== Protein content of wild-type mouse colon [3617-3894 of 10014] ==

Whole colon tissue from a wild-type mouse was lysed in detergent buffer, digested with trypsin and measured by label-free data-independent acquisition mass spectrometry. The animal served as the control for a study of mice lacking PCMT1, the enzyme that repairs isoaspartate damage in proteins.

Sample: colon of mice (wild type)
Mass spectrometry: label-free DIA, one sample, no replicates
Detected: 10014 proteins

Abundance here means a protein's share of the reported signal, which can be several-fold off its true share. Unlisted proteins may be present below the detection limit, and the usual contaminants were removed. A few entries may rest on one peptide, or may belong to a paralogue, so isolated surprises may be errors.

rank,symbol,description,amount (ppm)
3617,Sdcbp,Syntenin-1,33
3618,Chgb,Secretogranin-1,33
3619,Kif11,Kinesin-like protein KIF11,33
3620,Oxsm,"3-oxoacyl-[acyl-carrier-protein] synthase, mitochondrial",33
3621,Esrp1,Epithelial splicing regulatory protein 1,33
3622,Lrrfip2,Leucine-rich repeat flightless-interacting protein 2,33
3623,Gcg,Pro-glucagon,33
3624,Spint2,Kunitz-type protease inhibitor 2,33
3625,Bcl2l13,Bcl-2-like protein 13,33
3626,Hgh1,Protein HGH1 homolog,33
3627,Nup188,Nucleoporin NUP188,33
3628,Bacc1,BPTF-associated chromatin complex component 1,33
3629,Fam241b,Protein FAM241B,33
3630,Pals2,Protein PALS2,33
3631,Nudt19,Acyl-coenzyme A diphosphatase NUDT19,33
3632,Tor3a,Torsin-3A,33
3633,Lclat1,Lysocardiolipin acyltransferase 1,33
3634,Plin4,Perilipin-4,33
3635,Hddc2,5'-deoxynucleotidase HDDC2,33
3636,Gfer,FAD-linked sulfhydryl oxidase ALR,33
3637,Arln,Sarcoplasmic/endoplasmic reticulum calcium ATPase regulator ARLN,33
3638,Itm2b,Integral membrane protein 2B,33
3639,Uqcc6,Ubiquinol-cytochrome c reductase complex assembly factor 6,33
3640,Sh3glb2,Endophilin-B2,33
3641,Mad1l1,Mitotic spindle assembly checkpoint protein MAD1,33
3642,Rfc3,Replication factor C subunit 3,33
3643,Mbd2,Methyl-CpG-binding domain protein 2,33
3644,Rab9a,Ras-related protein Rab-9A,33
3645,Xpo4,Exportin-4,33
3646,Xlr5c,X-linked lymphocyte-regulated protein 5C,33
3647,Laptm4a,Lysosomal-associated transmembrane protein 4A,33
3648,Polr2d,DNA-directed RNA polymerase II subunit RPB4,33
3649,Ctdp1,RNA polymerase II subunit A C-terminal domain phosphatase,33
3650,Slc35b3,Adenosine 3'-phospho 5'-phosphosulfate transporter 2,33
3651,Ddx24,ATP-dependent RNA helicase DDX24,33
3652,Ube2a,Ubiquitin-conjugating enzyme E2 A,33
3653,Bcam,Basal cell adhesion molecule,32
3654,Plekha7,Pleckstrin homology domain-containing family A member 7,32
3655,Lyve1,Lymphatic vessel endothelial hyaluronic acid receptor 1,32
3656,Aldh3b2,Aldehyde dehydrogenase family 3 member B2,32
3657,Pofut1,GDP-fucose protein O-fucosyltransferase 1,32
3658,Lamtor2,Ragulator complex protein LAMTOR2,32
3659,Supt16h,FACT complex subunit SPT16,32
3660,Vat1l,Synaptic vesicle membrane protein VAT-1 homolog-like,32
3661,Commd6,COMM domain-containing protein 6,32
3662,Pex5,Peroxisomal targeting signal 1 receptor,32
3663,H2-Q8,"H-2 class I histocompatibility antigen, Q8 alpha chain",32
3664,Hsdl2,Hydroxysteroid dehydrogenase-like protein 2,32
3665,Nxf1,Nuclear RNA export factor 1,32
3666,Keap1,Kelch-like ECH-associated protein 1,32
3667,Chchd1,Small ribosomal subunit protein mS37,32
3668,Rcl1,RNA 3'-terminal phosphate cyclase-like protein,32
3669,Trappc2l,Trafficking protein particle complex subunit 2-like protein,32
3670,Alg9,"Alpha-1,2-mannosyltransferase ALG9",32
3671,Thoc5,THO complex subunit 5 homolog,32
3672,Coa5,Cytochrome c oxidase assembly factor 5,32
3673,Ptbp2,Polypyrimidine tract-binding protein 2,32
3674,Rangrf,Ran guanine nucleotide release factor,32
3675,Galnt5,Polypeptide N-acetylgalactosaminyltransferase 5,32
3676,Arap1,"Arf-GAP with Rho-GAP domain, ANK repeat and PH domain-containing protein 1",32
3677,Amfr,E3 ubiquitin-protein ligase AMFR,32
3678,Cpq,Carboxypeptidase Q,32
3679,Clcn2,Chloride channel protein 2,32
3680,Exosc6,Exosome complex component MTR3,32
3681,Ergic3,Endoplasmic reticulum-Golgi intermediate compartment protein 3,32
3682,G6pc3,Glucose-6-phosphatase 3,32
3683,Coa7,Cytochrome c oxidase assembly factor 7,32
3684,Prpf3,U4/U6 small nuclear ribonucleoprotein Prp3,32
3685,Gstk1,Glutathione S-transferase kappa 1,32
3686,Exoc4,Exocyst complex component 4,32
3687,Islr,Immunoglobulin superfamily containing leucine-rich repeat protein,32
3688,Rabac1,Prenylated Rab acceptor protein 1,32
3689,Tmem65,Transmembrane protein 65,32
3690,Exoc7,Exocyst complex component 7,32
3691,Commd1,COMM domain-containing protein 1,32
3692,Epha7,Ephrin type-A receptor 7,32
3693,Wdr77,Methylosome protein WDR77,32
3694,Ints1,Integrator complex subunit 1,32
3695,Osbpl11,Oxysterol-binding protein-related protein 11,32
3696,Fxn,"Frataxin, mitochondrial",32
3697,Mfsd3,Major facilitator superfamily domain-containing protein 3,32
3698,Phactr4,Phosphatase and actin regulator 4,32
3699,Cks2,Cyclin-dependent kinases regulatory subunit 2,32
3700,Fez2,Fasciculation and elongation protein zeta-2,32
3701,Necap2,Adaptin ear-binding coat-associated protein 2,32
3702,Saa1,Serum amyloid A-1 protein,32
3703,Git1,ARF GTPase-activating protein GIT1,32
3704,Slc25a22,Mitochondrial glutamate carrier 1,32
3705,Cd3g,T-cell surface glycoprotein CD3 gamma chain,32
3706,Inf2,Inverted formin-2,32
3707,Gys1,"Glycogen [starch] synthase, muscle",32
3708,Chkb,Choline/ethanolamine kinase,32
3709,Gigyf2,GRB10-interacting GYF protein 2,32
3710,Cyp2s1,Cytochrome P450 2S1,32
3711,Rbm17,Splicing factor 45,32
3712,Pus7,Pseudouridylate synthase 7 homolog,32
3713,Mrpl42,Large ribosomal subunit protein mL42,32
3714,Arl2,ADP-ribosylation factor-like protein 2,32
3715,Plekha6,Pleckstrin homology domain-containing family A member 6,32
3716,Mpp2,MAGUK p55 subfamily member 2,32
3717,Bcs1l,Mitochondrial chaperone BCS1,32
3718,Cdc23,Cell division cycle protein 23 homolog,32
3719,Cbx1,Chromobox protein homolog 1,32
3720,Usp39,Ubiquitin carboxyl-terminal hydrolase 39,32
3721,Gpkow,G-patch domain and KOW motifs-containing protein,32
3722,Tdg,G/T mismatch-specific thymine DNA glycosylase,31
3723,Cebpz,CCAAT/enhancer-binding protein zeta,31
3724,Dnttip2,Deoxynucleotidyltransferase terminal-interacting protein 2,31
3725,Cd109,CD109 antigen,31
3726,Ano6,Anoctamin-6,31
3727,Dlg3,Disks large homolog 3,31
3728,Dctn4,Dynactin subunit 4,31
3729,Mrps2,Small ribosomal subunit protein uS2m,31
3730,Nudt14,Uridine diphosphate glucose pyrophosphatase NUDT14,31
3731,Mtnd4,NADH-ubiquinone oxidoreductase chain 4,31
3732,Gcat,"2-amino-3-ketobutyrate coenzyme A ligase, mitochondrial",31
3733,Prpf38b,Pre-mRNA-splicing factor 38B,31
3734,Pfkfb4,"6-phosphofructo-2-kinase/fructose-2,6-bisphosphatase 4",31
3735,Polr2g,DNA-directed RNA polymerase II subunit RPB7,31
3736,Psmg3,Proteasome assembly chaperone 3,31
3737,Usp24,Ubiquitin carboxyl-terminal hydrolase 24,31
3738,Gbp1,Guanylate-binding protein 1,31
3739,Rraga,Ras-related GTP-binding protein A,31
3740,Nudt3,Diphosphoinositol polyphosphate phosphohydrolase 1,31
3741,Lars2,"Probable leucine--tRNA ligase, mitochondrial",31
3742,Cdk4,Cyclin-dependent kinase 4,31
3743,Arhgef10l,Rho guanine nucleotide exchange factor 10-like protein,31
3744,Gpalpp1,GPALPP motifs-containing protein 1,31
3745,Trim47,E3 ubiquitin-protein ligase TRIM47,31
3746,Abcf3,ATP-binding cassette sub-family F member 3,31
3747,Prr15l,Proline-rich protein 15-like protein,31
3748,Kct2,Keratinocyte-associated transmembrane protein 2,31
3749,Mrpl37,Large ribosomal subunit protein mL37,31
3750,Rnasel,2-5A-dependent ribonuclease,31
3751,Gopc,Golgi-associated PDZ and coiled-coil motif-containing protein,31
3752,Anapc4,Anaphase-promoting complex subunit 4,31
3753,Stx8,Syntaxin-8,31
3754,Cog8,Conserved oligomeric Golgi complex subunit 8,31
3755,Pum2,Pumilio homolog 2,31
3756,Parl,"Presenilin-associated rhomboid-like protein, mitochondrial",31
3757,Ostm1,Osteopetrosis-associated transmembrane protein 1,31
3758,Oxnad1,Oxidoreductase NAD-binding domain-containing protein 1,31
3759,Luzp1,Leucine zipper protein 1,31
3760,Tbl1xr1,F-box-like/WD repeat-containing protein TBL1XR1,31
3761,Ubxn7,UBX domain-containing protein 7,31
3762,Mgat1,"Alpha-1,3-mannosyl-glycoprotein 2-beta-N-acetylglucosaminyltransferase",31
3763,Pam,Peptidyl-glycine alpha-amidating monooxygenase,31
3764,Atp2c1,Calcium-transporting ATPase type 2C member 1,31
3765,Nrk,Nik-related protein kinase,31
3766,Pdzd8,PDZ domain-containing protein 8,31
3767,Cog4,Conserved oligomeric Golgi complex subunit 4,31
3768,Npc2,NPC intracellular cholesterol transporter 2,31
3769,C1orf198,Uncharacterized protein C1orf198 homolog,31
3770,Pafah2,"Platelet-activating factor acetylhydrolase 2, cytoplasmic",31
3771,Lipg,Endothelial lipase,31
3772,Poglut2,Protein O-glucosyltransferase 2,31
3773,Dpm3,Dolichol-phosphate mannosyltransferase subunit 3,31
3774,Irak4,Interleukin-1 receptor-associated kinase 4,31
3775,Tars2,"Threonine--tRNA ligase, mitochondrial",31
3776,Sccpdh,Saccharopine dehydrogenase-like oxidoreductase,31
3777,Washc5,WASH complex subunit 5,31
3778,Tmem165,Putative divalent cation/proton antiporter TMEM165,31
3779,Pex13,Peroxisomal membrane protein PEX13,31
3780,Fstl1,Follistatin-related protein 1,31
3781,Rac2,Ras-related C3 botulinum toxin substrate 2,31
3782,Stau1,Double-stranded RNA-binding protein Staufen homolog 1,31
3783,Cacna2d1,Voltage-dependent calcium channel subunit alpha-2/delta-1,31
3784,Duoxa2,Dual oxidase maturation factor 2,31
3785,Itga9,Integrin alpha-9,31
3786,Pggt1b,Geranylgeranyl transferase type-1 subunit beta,31
3787,Map2k4,Dual specificity mitogen-activated protein kinase kinase 4,31
3788,Gmfg,Glia maturation factor gamma,31
3789,Ado,2-aminoethanethiol dioxygenase,31
3790,Rab3a,Ras-related protein Rab-3A,31
3791,Tra2a,Transformer-2 protein homolog alpha,31
3792,Inpp5f,Phosphatidylinositide phosphatase SAC2,31
3793,Naa20,N-alpha-acetyltransferase 20,31
3794,Irgq,Immunity-related GTPase family Q protein,30
3795,Abhd2,Monoacylglycerol lipase ABHD2,30
3796,Riok3,Serine/threonine-protein kinase RIO3,30
3797,Synj2,Synaptojanin-2,30
3798,Lemd2,LEM domain-containing protein 2,30
3799,Slc27a4,Long-chain fatty acid transport protein 4,30
3800,Ppm1b,Protein phosphatase 1B,30
3801,Bspry,B box and SPRY domain-containing protein,30
3802,Zfr,Zinc finger RNA-binding protein,30
3803,Gtf3c1,General transcription factor 3C polypeptide 1,30
3804,Unc119b,Protein unc-119 homolog B,30
3805,Snap47,Synaptosomal-associated protein 47,30
3806,Sorcs2,VPS10 domain-containing receptor SorCS2,30
3807,Itih1,Inter-alpha-trypsin inhibitor heavy chain H1,30
3808,Snapc2,snRNA-activating protein complex subunit 2,30
3809,Brox,BRO1 domain-containing protein BROX,30
3810,Aurka,Aurora kinase A,30
3811,Dhx30,ATP-dependent RNA helicase DHX30,30
3812,Kcnk1,Potassium channel subfamily K member 1,30
3813,Aif1,Allograft inflammatory factor 1,30
3814,Nlrp6,"NACHT, LRR and PYD domains-containing protein 6",30
3815,Poli,DNA polymerase iota,30
3816,Mrpl54,Large ribosomal subunit protein mL54,30
3817,Arhgef18,Rho guanine nucleotide exchange factor 18,30
3818,Eif2ak3,Eukaryotic translation initiation factor 2-alpha kinase 3,30
3819,Timm21,Mitochondrial import inner membrane translocase subunit Tim21,30
3820,Hectd3,E3 ubiquitin-protein ligase HECTD3,30
3821,Zhx2,Zinc fingers and homeoboxes protein 2,30
3822,Specc1l,Cytospin-A,30
3823,Cpe,Carboxypeptidase E,30
3824,Prodh,"Proline dehydrogenase 1, mitochondrial",30
3825,Eps8,Epidermal growth factor receptor kinase substrate 8,30
3826,Degs1,Sphingolipid delta(4)-desaturase DES1,30
3827,Chic2,Cysteine-rich hydrophobic domain-containing protein 2,30
3828,Nexn,Nexilin,30
3829,Trmt10c,tRNA methyltransferase 10 homolog C,30
3830,Larp7,La-related protein 7,30
3831,Lamtor4,Ragulator complex protein LAMTOR4,30
3832,Rrp1,Ribosomal RNA processing protein 1 homolog A,30
3833,Syn1,Synapsin-1,30
3834,Ap1g2,AP-1 complex subunit gamma-like 2,30
3835,Aebp1,Adipocyte enhancer-binding protein 1,30
3836,Pla2g10,Group 10 secretory phospholipase A2,30
3837,Hmox1,Heme oxygenase 1,30
3838,Rab4b,Ras-related protein Rab-4B,30
3839,Srsf9,Serine/arginine-rich splicing factor 9,30
3840,Pik3c2a,Phosphatidylinositol 4-phosphate 3-kinase C2 domain-containing subunit alpha,30
3841,Pxk,PX domain-containing protein kinase-like protein,30
3842,Erlec1,Endoplasmic reticulum lectin 1,30
3843,Cirbp,Cold-inducible RNA-binding protein,30
3844,Hsdl1,Inactive hydroxysteroid dehydrogenase-like protein 1,30
3845,Slx9,Ribosome biogenesis protein SLX9 homolog,30
3846,Entpd6,Ectonucleoside triphosphate diphosphohydrolase 6,30
3847,Armc8,Armadillo repeat-containing protein 8,30
3848,Dennd2d,DENN domain-containing protein 2D,30
3849,Rab11fip1,Rab11 family-interacting protein 1,30
3850,Tbc1d13,TBC1 domain family member 13,30
3851,Trim12a,Tripartite motif-containing protein 12A,30
3852,Itih2,Inter-alpha-trypsin inhibitor heavy chain H2,30
3853,Myo5b,Unconventional myosin-Vb,30
3854,Qsox2,Sulfhydryl oxidase 2,30
3855,Sorbs3,Vinexin,30
3856,Dgcr2,Integral membrane protein DGCR2/IDD,30
3857,Clu,Clusterin,30
3858,Ube2o,(E3-independent) E2 ubiquitin-conjugating enzyme UBE2O,30
3859,Smc4,Structural maintenance of chromosomes protein 4,30
3860,Emc3,ER membrane protein complex subunit 3,30
3861,Pip4k2a,Phosphatidylinositol 5-phosphate 4-kinase type-2 alpha,30
3862,Acox3,Peroxisomal acyl-coenzyme A oxidase 3,30
3863,Utp3,Something about silencing protein 10,30
3864,Rrp7a,Ribosomal RNA-processing protein 7 homolog A,30
3865,Rab44,Ras-related protein Rab-44,30
3866,Ifi204,Interferon-activable protein 204,30
3867,Pld1,Phospholipase D1,30
3868,Rab31,Ras-related protein Rab-31,30
3869,Tbce,Tubulin-specific chaperone E,30
3870,Tmem263,Transmembrane protein 263,30
3871,Utp14a,U3 small nucleolar RNA-associated protein 14 homolog A,30
3872,Aktip,AKT-interacting protein,30
3873,Ints12,Integrator complex subunit 12,30
3874,Rnf214,RING finger protein 214,30
3875,Mre11,Double-strand break repair protein MRE11,30
3876,Dip2b,Disco-interacting protein 2 homolog B,30
3877,Cadps2,Calcium-dependent secretion activator 2,30
3878,Poglut3,Protein O-glucosyltransferase 3,30
3879,Smarcd3,SWI/SNF-related matrix-associated actin-dependent regulator of chromatin subfamily D member 3,29
3880,Slc67a1,Solute carrier family 22 member 18,29
3881,Akr1c18,Aldo-keto reductase family 1 member C18,29
3882,Cachd1,VWFA and cache domain-containing protein 1,29
3883,Adrm1,Proteasomal ubiquitin receptor ADRM1,29
3884,Tbc1d1,TBC1 domain family member 1,29
3885,Pgap1,GPI inositol-deacylase,29
3886,Rnf20,E3 ubiquitin-protein ligase BRE1A,29
3887,Faah,Fatty-acid amide hydrolase 1,29
3888,C1d,Nuclear nucleic acid-binding protein C1D,29
3889,Cpt1b,"Carnitine O-palmitoyltransferase 1, muscle isoform",29
3890,Ascc3,Activating signal cointegrator 1 complex subunit 3,29
3891,P2rx4,P2X purinoceptor 4,29
3892,Eloa,Elongin-A,29
3893,Cdhr5,Cadherin-related family member 5,29
3894,Sun2,SUN domain-containing protein 2,29